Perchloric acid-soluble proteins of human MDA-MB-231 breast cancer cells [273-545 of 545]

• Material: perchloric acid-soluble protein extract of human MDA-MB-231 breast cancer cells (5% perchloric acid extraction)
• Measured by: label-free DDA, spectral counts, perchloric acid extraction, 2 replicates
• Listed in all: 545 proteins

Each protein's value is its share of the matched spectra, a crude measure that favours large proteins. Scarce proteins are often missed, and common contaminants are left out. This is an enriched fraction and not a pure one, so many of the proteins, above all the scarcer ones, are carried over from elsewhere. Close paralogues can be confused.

| symbol | name | amount (%) | annotated in |
| --- | --- | --- | --- |
| CHCHD2 | Coiled-coil-helix-coiled-coil-helix domain-containing protein 2 | 0.093 | nucleus and mitochondrion |
| GNG12 | Guanine nucleotide-binding protein G(I)/G(S)/G(O) subunit gamma-12 | 0.093 | cell membrane |
| RRAGA | Ras-related GTP-binding protein A | 0.093 | cytoplasm and nucleus |
| DAG1 | Dystroglycan 1 | 0.093 | secreted and extracellular space |
| CD47 | Leukocyte surface antigen CD47 | 0.093 | cell membrane |
| STIP1 | Stress-induced-phosphoprotein 1 | 0.093 | cytoplasm and nucleus |
| RCSD1 | CapZ-interacting protein | 0.089 |  |
| RPL12 | Large ribosomal subunit protein uL11 | 0.089 | cytoplasm |
| PPP1R11 | E3 ubiquitin-protein ligase PPP1R11 | 0.089 |  |
| RPS23 | Small ribosomal subunit protein uS12 | 0.089 | cytoplasm and cytosol |
| DPYSL2 | Dihydropyrimidinase-related protein 2 | 0.089 | cytoplasm and cytosol |
| GNB2 | Guanine nucleotide-binding protein G(I)/G(S)/G(T) subunit beta-2 | 0.089 | cytoplasm and perinuclear region |
| RAB1A | Ras-related protein Rab-1A | 0.089 | Golgi and endoplasmic reticulum |
| MRPL34 | Large ribosomal subunit protein bL34m | 0.089 | mitochondrion |
| GPRC5A | Retinoic acid-induced protein 3 | 0.089 | cell membrane and cytoplasmic vesicle membrane |
| DTD1 | D-aminoacyl-tRNA deacylase 1 | 0.089 | nucleus and cytoplasm |
| RPS8 | Small ribosomal subunit protein eS8 | 0.085 | cytoplasm and membrane |
| CCT4 | T-complex protein 1 subunit delta | 0.085 | cytoplasm and melanosome |
| TARS1 | Threonine--tRNA ligase 1, cytoplasmic | 0.085 | cytoplasm |
| MIX23 | Protein MIX23 | 0.083 |  |
| EIF4B | Eukaryotic translation initiation factor 4B | 0.083 |  |
| CCT6A | T-complex protein 1 subunit zeta | 0.081 | cytoplasm |
| HSP90B1 | Endoplasmin | 0.081 | endoplasmic reticulum and sarcoplasmic reticulum lumen |
| MTHFD1 | C-1-tetrahydrofolate synthase, cytoplasmic | 0.081 | cytoplasm |
| UFM1 | Ubiquitin-fold modifier 1 | 0.079 | nucleus and cytoplasm |
| THBS1 | Thrombospondin-1 | 0.079 | secreted and cell surface |
| DLST | Dihydrolipoyllysine-residue succinyltransferase component of 2-oxoglutarate dehydrogenase complex, mitochondrial | 0.079 | mitochondrion and nucleus |
| RPS20 | Small ribosomal subunit protein uS10 | 0.079 | cytoplasm |
| CD58 | Lymphocyte function-associated antigen 3 | 0.079 | cell membrane |
| GYG1 | Glycogenin-1 | 0.079 | cytoplasm and nucleus |
| ESAM | Endothelial cell-selective adhesion molecule | 0.079 | cell junction and adherens junction |
| EIF3B | Eukaryotic translation initiation factor 3 subunit B | 0.079 | cytoplasm and stress granule |
| SLC7A5 | Large neutral amino acids transporter small subunit 1 | 0.079 | apical cell membrane and cell membrane |
| LYAR | Cell growth-regulating nucleolar protein | 0.079 | nucleus and nucleolus |
| H1-5 | Histone H1.5 | 0.079 | nucleus and chromosome |
| MBP | Myelin basic protein | 0.079 | myelin membrane and nucleus |
| PLIN3 | Perilipin-3 | 0.079 | lipid droplet and endosome membrane |
| SEPTIN9 | Septin-9 | 0.079 | cytoplasm and cytoskeleton |
| MIF | Macrophage migration inhibitory factor | 0.079 | secreted and cytoplasm |
| STARD3NL | STARD3 N-terminal-like protein | 0.079 | late endosome membrane |
| SDHAF4 | Succinate dehydrogenase assembly factor 4, mitochondrial | 0.079 | mitochondrion |
| SYPL1 | Synaptophysin-like protein 1 | 0.079 | cytoplasmic vesicle membrane and melanosome |
| HSPA4 | Heat shock 70 kDa protein 4 | 0.075 | cytoplasm |
| EIF5B | Eukaryotic translation initiation factor 5B | 0.075 | cytoplasm |
| ARF4 | ADP-ribosylation factor 4 | 0.075 | Golgi and membrane |
| MYL12A | Myosin regulatory light chain 12A | 0.075 |  |
| ULBP2 | UL16-binding protein 2 | 0.075 | cell membrane and endoplasmic reticulum |
| GARS1 | Glycine--tRNA ligase | 0.075 | cytoplasm and cell projection |
| HLA-A | HLA class I histocompatibility antigen, A alpha chain | 0.075 | cell membrane and endoplasmic reticulum |
| ZNF185 | Zinc finger protein 185 | 0.075 | cytoplasm and cytoskeleton |
| VAT1 | Synaptic vesicle membrane protein VAT-1 homolog | 0.075 | cytoplasm and mitochondrion |
| ATP6V1B2 | V-type proton ATPase subunit B, brain isoform | 0.075 | apical cell membrane and melanosome |
| YARS1 | Tyrosine--tRNA ligase, cytoplasmic | 0.075 | cytoplasm and nucleus |
| SLC37A2 | Glucose-6-phosphate exchanger SLC37A2 | 0.075 | endoplasmic reticulum |
| SLC17A5 | Sialin | 0.075 | basolateral cell membrane and cytoplasmic vesicle |
| ANXA3 | Annexin A3 | 0.075 |  |
| PSAT1 | Phosphoserine aminotransferase | 0.075 |  |
| SERBP1 | SERPINE1 mRNA-binding protein 1 | 0.075 | cytoplasm and nucleus |
| CDC42 | Cell division control protein 42 homolog | 0.075 | cell membrane and cytoplasm |
| RPL13 | Large ribosomal subunit protein eL13 | 0.075 | cytoplasm |
| SPATS2L | SPATS2-like protein | 0.075 | cytoplasm and nucleus |
| CRYBG1 | Beta/gamma crystallin domain-containing protein 1 | 0.075 |  |
| GTF2F1 | General transcription factor IIF subunit 1 | 0.075 | nucleus |
| RAP2B | Ras-related protein Rap-2b | 0.075 | recycling endosome membrane |
| RHOG | Rho-related GTP-binding protein RhoG | 0.075 | cell membrane |
| NAMPT | Nicotinamide phosphoribosyltransferase | 0.075 | nucleus and cytoplasm |
| KPNB1 | Importin subunit beta-1 | 0.071 | cytoplasm and nucleus |
| TCP1 | T-complex protein 1 subunit alpha | 0.071 | cytoplasm and cytosol |
| RPLP0 | Large ribosomal subunit protein uL10 | 0.071 | nucleus and cytoplasm |
| LASP1 | LIM and SH3 domain protein 1 | 0.071 | cytoplasm and cell cortex |
| NACA | Nascent polypeptide-associated complex subunit alpha | 0.071 | cytoplasm and nucleus |
| ITGA3 | Integrin alpha-3 | 0.071 | cell membrane and cell projection |
| RPL6 | Large ribosomal subunit protein eL6 | 0.071 | cytoplasm and cytosol |
| PYGB | Glycogen phosphorylase, brain form | 0.071 |  |
| GPI | Glucose-6-phosphate isomerase | 0.071 | cytoplasm and secreted |
| CCDC124 | Coiled-coil domain-containing protein 124 | 0.071 | cytoplasm and cytoskeleton |
| RAB2A | Ras-related protein Rab-2A | 0.071 | endoplasmic reticulum and melanosome |
| RPS3 | Small ribosomal subunit protein uS3 | 0.071 | cytoplasm and nucleus |
| PPP1R2 | Protein phosphatase inhibitor 2 | 0.071 |  |
| PDIA3 | Protein disulfide-isomerase A3 | 0.067 | endoplasmic reticulum and melanosome |
| RPS3A | Small ribosomal subunit protein eS1 | 0.067 | cytoplasm and nucleus |
| RNH1 | Ribonuclease inhibitor | 0.067 | cytoplasm and nucleus |
| DHX15 | ATP-dependent RNA helicase DHX15 | 0.066 | nucleus and nucleolus |
| CGAS | Cyclic GMP-AMP synthase | 0.066 | nucleus and chromosome |
| SEC61B | Protein transport protein Sec61 subunit beta | 0.066 | endoplasmic reticulum |
| LRRC59 | Leucine-rich repeat-containing protein 59 | 0.066 | microsome membrane and endoplasmic reticulum |
| LIF | Leukemia inhibitory factor | 0.066 | secreted |
| RPLP2 | Large ribosomal subunit protein P2 | 0.066 |  |
| PFDN2 | Prefoldin subunit 2 | 0.066 | nucleus and cytoplasm |
| S100A4 | Protein S100-A4 | 0.066 | secreted and nucleus |
| SUMO3 | Small ubiquitin-related modifier 3 | 0.062 | cytoplasm and nucleus |
| EIF2S1 | Eukaryotic translation initiation factor 2 subunit 1 | 0.062 | cytoplasm and stress granule |
| PTTG1IP | Pituitary tumor-transforming gene 1 protein-interacting protein | 0.062 | membrane and cytoplasm |
| YBX3 | Y-box-binding protein 3 | 0.062 | cytoplasm and nucleus |
| ARHGDIA | Rho GDP-dissociation inhibitor 1 | 0.062 | cytoplasm |
| EIF2A | Eukaryotic translation initiation factor 2A | 0.062 |  |
| CAV1 | Caveolin-1 | 0.062 | Golgi and cell membrane |
| ZFP91 | E3 ubiquitin-protein ligase ZFP91 | 0.062 | nucleus |
| ATP5F1EP2 | ATP synthase subunit epsilon-like protein, mitochondrial | 0.062 | mitochondrion |
| NCOR2 | Nuclear receptor corepressor 2 | 0.062 | nucleus |
| MICU1 | Calcium uptake protein 1, mitochondrial | 0.062 | mitochondrion |
| NRAS | GTPase NRas | 0.062 | cell membrane and Golgi |
| YBX1 | Y-box-binding protein 1 | 0.062 | cytoplasm and nucleus |
| SERPINB1 | Leukocyte elastase inhibitor | 0.062 | secreted and cytoplasm |
| MFSD1 | Lysosomal dipeptide transporter MFSD1 | 0.062 | lysosome |
| SCAMP3 | Secretory carrier-associated membrane protein 3 | 0.062 | membrane |
| VPS4B | Vacuolar protein sorting-associated protein 4B | 0.062 | late endosome membrane |
| NCSTN | Nicastrin | 0.062 | membrane and cytoplasmic vesicle membrane |
| OCIAD1 | OCIA domain-containing protein 1 | 0.062 | endosome |
| RSRC2 | Arginine/serine-rich coiled-coil protein 2 | 0.062 |  |
| PDLIM7 | PDZ and LIM domain protein 7 | 0.062 | cytoplasm and cytoskeleton |
| KHSRP | Far upstream element-binding protein 2 | 0.062 | nucleus and cytoplasm |
| TCEAL4 | Transcription elongation factor A protein-like 4 | 0.062 | nucleus |
| CTSB | Cathepsin B | 0.062 | lysosome and melanosome |
| HCFC1 | Host cell factor 1 | 0.062 | cytoplasm and nucleus |
| EIF4G2 | Eukaryotic translation initiation factor 4 gamma 2 | 0.062 |  |
| TOP2A | DNA topoisomerase 2-alpha | 0.062 | cytoplasm and nucleus |
| CNN3 | Calponin-3 | 0.062 |  |
| RPS13 | Small ribosomal subunit protein uS15 | 0.062 | cytoplasm and nucleus |
| NME1 | Nucleoside diphosphate kinase A | 0.062 | cytoplasm and nucleus |
| RPL38 | Large ribosomal subunit protein eL38 | 0.062 | cytoplasm |
| SNRPA1 | U2 small nuclear ribonucleoprotein A' | 0.062 | nucleus |
| SET | Protein SET | 0.062 | cytoplasm and cytosol |
| PIP4P1 | Type 1 phosphatidylinositol 4,5-bisphosphate 4-phosphatase | 0.062 | late endosome membrane and lysosome |
| TUBB4B | Tubulin beta-4B chain | 0.062 | cytoplasm and cytoskeleton |
| PFKP | ATP-dependent 6-phosphofructokinase, platelet type | 0.062 | cytoplasm |
| DSTN | Destrin | 0.062 |  |
| ADGRE5 | Adhesion G protein-coupled receptor E5 | 0.062 | cell membrane and secreted |
| HMGN3 | High mobility group nucleosome-binding domain-containing protein 3 | 0.062 | nucleus |
| LGALS3BP | Galectin-3-binding protein | 0.062 | secreted and extracellular space |
| MAPRE1 | Microtubule-associated protein RP/EB family member 1 | 0.062 | cytoplasm and cytoskeleton |
| RALA | Ras-related protein Ral-A | 0.062 | cell membrane and cleavage furrow |
| SERPINE1 | Plasminogen activator inhibitor 1 | 0.058 | secreted |
| FLNC | Filamin-C | 0.058 | cytoplasm and membrane |
| CCT2 | T-complex protein 1 subunit beta | 0.058 | cytoplasm |
| SLC15A4 | Solute carrier family 15 member 4 | 0.058 | lysosome and endosome membrane |
| NIBAN1 | Protein Niban 1 | 0.058 | cytoplasm and membrane |
| ERH | Enhancer of rudimentary homolog | 0.058 | nucleus |
| CCT8 | T-complex protein 1 subunit theta | 0.058 | cytoplasm and cytoskeleton |
| H3C1 | Histone H3.1 | 0.058 | nucleus and chromosome |
| GNS | N-acetylglucosamine-6-sulfatase | 0.058 | lysosome |
| HNRNPD | Heterogeneous nuclear ribonucleoprotein D0 | 0.058 | nucleus and cytoplasm |
| GNAS | Guanine nucleotide-binding protein G(s) subunit alpha isoforms short | 0.058 | cell membrane |
| RAB21 | Ras-related protein Rab-21 | 0.058 | endoplasmic reticulum and Golgi |
| CALR | Calreticulin | 0.058 | endoplasmic reticulum and cytoplasm |
| PAICS | Bifunctional phosphoribosylaminoimidazole carboxylase/phosphoribosylaminoimidazole succinocarboxamide synthetase | 0.058 |  |
| TSG101 | Tumor susceptibility gene 101 protein | 0.058 | cytoplasm and early endosome membrane |
| PARK7 | Parkinson disease protein 7 | 0.058 | cell membrane and cytoplasm |
| PSMA7 | Proteasome subunit alpha type-7 | 0.058 | cytoplasm and nucleus |
| CAPNS1 | Calpain small subunit 1 | 0.058 | cytoplasm and cell membrane |
| NHERF1 | Na(+)/H(+) exchange regulatory cofactor NHE-RF1 | 0.058 | cytoplasm and apical cell membrane |
| AARS1 | Alanine--tRNA ligase, cytoplasmic | 0.058 | cytoplasm and nucleus |
| GNAI3 | Guanine nucleotide-binding protein G(i) subunit alpha-3 | 0.058 | cytoplasm and cell membrane |
| RPSA | Small ribosomal subunit protein uS2 | 0.058 | cell membrane and cytoplasm |
| TBCA | Tubulin-specific chaperone A | 0.058 | cytoplasm and cytoskeleton |
| PSMC1 | 26S proteasome regulatory subunit 4 | 0.058 | cytoplasm and nucleus |
| P4HB | Protein disulfide-isomerase | 0.054 | endoplasmic reticulum and melanosome |
| ACYP2 | Acylphosphatase-2 | 0.054 |  |
| XRCC6 | X-ray repair cross-complementing protein 6 | 0.054 | nucleus and chromosome |
| CCT7 | T-complex protein 1 subunit eta | 0.054 | cytoplasm |
| CAPG | Macrophage-capping protein | 0.054 | nucleus and cytoplasm |
| ATP5IF1 | ATPase inhibitor, mitochondrial | 0.054 | mitochondrion |
| PCNA | Proliferating cell nuclear antigen | 0.054 | nucleus |
| APLP2 | Amyloid beta precursor like protein 2 | 0.052 | cell membrane and nucleus |
| MEPCE | 7SK snRNA methylphosphate capping enzyme | 0.052 | nucleus |
| CYREN | Cell cycle regulator of non-homologous end joining | 0.052 | cytoplasm and nucleus |
| PPP2R5D | Serine/threonine-protein phosphatase 2A 56 kDa regulatory subunit delta isoform | 0.048 | cytoplasm and nucleus |
| ARF6 | ADP-ribosylation factor 6 | 0.048 | cytoplasm and cytosol |
| S100A8 | Protein S100-A8 | 0.048 | secreted and cytoplasm |
| TFF1 | Trefoil factor 1 | 0.048 | secreted |
| ANLN | Anillin | 0.048 | nucleus and cytoplasm |
| TNFRSF21 | Tumor necrosis factor receptor superfamily member 21 | 0.048 | cell membrane |
| GOLM1 | Golgi membrane protein 1 | 0.048 | Golgi |
| EIF2S2 | Eukaryotic translation initiation factor 2 subunit 2 | 0.048 | cytoplasm and cytosol |
| EIF5A | Eukaryotic translation initiation factor 5A-1 | 0.048 | cytoplasm and nucleus |
| CHMP5 | Charged multivesicular body protein 5 | 0.048 | cytoplasm and cytosol |
| EEF1B2 | Elongation factor 1-beta | 0.048 |  |
| CAPZB | F-actin-capping protein subunit beta | 0.048 | cytoplasm and cytoskeleton |
| HINT1 | Adenosine 5'-monophosphoramidase HINT1 | 0.048 | cytoplasm and nucleus |
| RPL30 | Large ribosomal subunit protein eL30 | 0.048 | cytoplasm |
| TSPAN8 | Tetraspanin-8 | 0.048 | cell membrane |
| ABCF1 | ATP-binding cassette sub-family F member 1 | 0.048 | cytoplasm and nucleus |
| DYNC1I2 | Cytoplasmic dynein 1 intermediate chain 2 | 0.048 | cytoplasm and cytoskeleton |
| RPL8 | Large ribosomal subunit protein uL2 | 0.048 | cytoplasm |
| RPS14 | Small ribosomal subunit protein uS11 | 0.048 | cytoplasm and nucleus |
| MTDH | Protein LYRIC | 0.048 | endoplasmic reticulum and nucleus |
| NPTN | Neuroplastin | 0.048 | cell membrane and postsynaptic density |
| RAB10 | Ras-related protein Rab-10 | 0.048 | cytoplasmic vesicle membrane and Golgi |
| PTMS | Parathymosin | 0.048 |  |
| AXL | Tyrosine-protein kinase receptor UFO | 0.048 | cell membrane |
| COA6 | Cytochrome c oxidase assembly factor 6 homolog | 0.048 | mitochondrion |
| BROX | BRO1 domain-containing protein BROX | 0.048 | nucleus |
| TMSB15A | Thymosin beta-15A | 0.048 | cytoplasm and cytoskeleton |
| PKIB | cAMP-dependent protein kinase inhibitor beta | 0.048 |  |
| CD151 | CD151 antigen | 0.048 | cell membrane |
| SREK1IP1 | Protein SREK1IP1 | 0.048 |  |
| AP3M1 | AP-3 complex subunit mu-1 | 0.048 | Golgi and cytoplasmic vesicle membrane |
| DDX42 | ATP-dependent RNA helicase DDX42 | 0.048 | cytoplasm and nucleus |
| RPS12 | Small ribosomal subunit protein eS12 | 0.048 | cytoplasm and nucleus |
| DNMT3A | DNA (cytosine-5)-methyltransferase 3A | 0.048 | nucleus and chromosome |
| WFS1 | Wolframin | 0.048 | endoplasmic reticulum and cytoplasmic vesicle |
| PKIG | cAMP-dependent protein kinase inhibitor gamma | 0.048 |  |
| TTYH3 | Protein tweety homolog 3 | 0.048 | cell membrane |
| GLRX | Glutaredoxin-1 | 0.048 | cytoplasm |
| RIDA | 2-iminobutanoate/2-iminopropanoate deaminase | 0.048 | cytoplasm and nucleus |
| EHMT2 | Histone-lysine N-methyltransferase EHMT2 | 0.048 | nucleus and chromosome |
| ADAM9 | Disintegrin and metalloproteinase domain-containing protein 9 | 0.048 | cell membrane and secreted |
| ATP6V1E1 | V-type proton ATPase subunit E 1 | 0.048 | apical cell membrane and cytoplasmic vesicle |
| GADD45GIP1 | Large ribosomal subunit protein mL64 | 0.048 | mitochondrion and nucleus |
| C5orf24 | UPF0461 protein C5orf24 | 0.048 |  |
| BABAM1 | BRISC and BRCA1-A complex member 1 | 0.048 | cytoplasm and nucleus |
| TNKS1BP1 | 182 kDa tankyrase-1-binding protein | 0.048 | nucleus and cytoplasm |
| CTSA | Lysosomal protective protein | 0.048 | lysosome |
| METAP2 | Methionine aminopeptidase 2 | 0.048 | cytoplasm |
| RPS10 | Small ribosomal subunit protein eS10 | 0.048 | cytoplasm and nucleus |
| CCT5 | T-complex protein 1 subunit epsilon | 0.044 | cytoplasm and cytoskeleton |
| PRRC2A | Protein PRRC2A | 0.044 | cytoplasm and nucleus |
| NRG1 | Pro-neuregulin-1, membrane-bound isoform | 0.044 | cell membrane and secreted |
| CHMP1A | Charged multivesicular body protein 1a | 0.044 | cytoplasm and endosome membrane |
| ATP6V1G1 | V-type proton ATPase subunit G 1 | 0.044 | apical cell membrane |
| EPDR1 | Mammalian ependymin-related protein 1 | 0.044 | lysosome and secreted |
| HPCAL1 | Hippocalcin-like protein 1 | 0.044 | membrane |
| RAD23B | UV excision repair protein RAD23 homolog B | 0.044 | nucleus and cytoplasm |
| C15orf40 | UPF0235 protein C15orf40 | 0.044 |  |
| ITGB4 | Integrin beta-4 | 0.044 | cell membrane and cell junction |
| SERINC1 | Serine incorporator 1 | 0.044 | endoplasmic reticulum |
| NOP58 | Nucleolar protein 58 | 0.044 | nucleus and nucleolus |
| H1-6 | Histone H1t | 0.044 | nucleus and chromosome |
| ILF3 | Interleukin enhancer-binding factor 3 | 0.044 | nucleus and nucleolus |
| CLIC4 | Chloride intracellular channel protein 4 | 0.044 | cytoplasm and cytoskeleton |
| PSME1 | Proteasome activator complex subunit 1 | 0.044 |  |
| H2BC26 | Histone H2B type 3-B | 0.044 | nucleus and chromosome |
| EPB41L2 | Band 4.1-like protein 2 | 0.044 | cytoplasm and cytoskeleton |
| MZT2B | Mitotic-spindle organizing protein 2B | 0.044 | cytoplasm and cytoskeleton |
| MAVS | Mitochondrial antiviral-signaling protein | 0.044 | mitochondrion and peroxisome |
| UBAP2L | Ubiquitin-associated protein 2-like | 0.044 | nucleus and chromosome |
| ACTR3 | Actin-related protein 3 | 0.044 | cytoplasm and cytoskeleton |
| CANX | Calnexin | 0.044 | endoplasmic reticulum and mitochondrion |
| HLA-C | HLA class I histocompatibility antigen, C alpha chain | 0.044 | cell membrane and endoplasmic reticulum |
| HSPA9 | Stress-70 protein, mitochondrial | 0.044 | mitochondrion and nucleus |
| MYADM | Myeloid-associated differentiation marker | 0.044 | membrane |
| UBE2E2 | Ubiquitin-conjugating enzyme E2 E2 | 0.044 |  |
| STX12 | Syntaxin-12 | 0.044 | endosome membrane and Golgi |
| RPL11 | Large ribosomal subunit protein uL5 | 0.044 | nucleus and nucleolus |
| HLA-DRB1 | HLA class II histocompatibility antigen, DRB1 beta chain | 0.044 | cell membrane and endoplasmic reticulum |
| RAB5A | Ras-related protein Rab-5A | 0.044 | cell membrane and early endosome membrane |
| RAC1 | Ras-related C3 botulinum toxin substrate 1 | 0.044 | cell membrane and melanosome |
| SNX3 | Sorting nexin-3 | 0.044 | early endosome and cytoplasmic vesicle |
| RPS6 | Small ribosomal subunit protein eS6 | 0.044 | cytoplasm and nucleus |
| TRIM28 | Transcription intermediary factor 1-beta | 0.044 | nucleus |
| PAPOLA | Poly(A) polymerase alpha | 0.044 | cytoplasm and nucleus |
| CORO1C | Coronin-1C | 0.044 | cell membrane and cell projection |
| TALDO1 | Transaldolase | 0.044 | nucleus and cytoplasm |
| PCMT1 | Protein-L-isoaspartate(D-aspartate) O-methyltransferase | 0.044 | cytoplasm and cytosol |
| PLAT | Tissue-type plasminogen activator | 0.044 | secreted and extracellular space |
| CACYBP | Calcyclin-binding protein | 0.044 | nucleus and cytoplasm |
| PPA1 | Inorganic pyrophosphatase | 0.044 | cytoplasm |
| GLO1 | Lactoylglutathione lyase | 0.044 |  |
| TOP1 | DNA topoisomerase 1 | 0.044 | nucleus and nucleolus |
| AP3B1 | AP-3 complex subunit beta-1 | 0.044 | cytoplasmic vesicle and clathrin-coated vesicle membrane |
| HLA-B | HLA class I histocompatibility antigen, B alpha chain | 0.044 | cell membrane and endoplasmic reticulum |
| NUDC | Nuclear migration protein nudC | 0.04 | cytoplasm and cytoskeleton |
| PCBP2 | Poly(rC)-binding protein 2 | 0.04 | nucleus and cytoplasm |
| CNP | 2',3'-cyclic-nucleotide 3'-phosphodiesterase | 0.04 | membrane and melanosome |
| FASN | Fatty acid synthase | 0.04 | cytoplasm and melanosome |
| SLC25A5 | ADP/ATP translocase 2 | 0.04 | mitochondrion and membrane |
| PGM1 | Phosphoglucomutase-1 | 0.04 | cytoplasm |
| RPS2 | Small ribosomal subunit protein uS5 | 0.04 | cytoplasm and nucleus |
| EDIL3 | EGF-like repeat and discoidin I-like domain-containing protein 3 | 0.04 | secreted |
| PSMA6 | Proteasome subunit alpha type-6 | 0.04 | cytoplasm and nucleus |
| RNASET2 | Ribonuclease T2 | 0.04 | secreted and lysosome |
| SLC38A2 | Sodium-coupled neutral amino acid symporter 2 | 0.04 | cell membrane |
| TGM2 | Protein-glutamine gamma-glutamyltransferase 2 | 0.04 | cytoplasm and cytosol |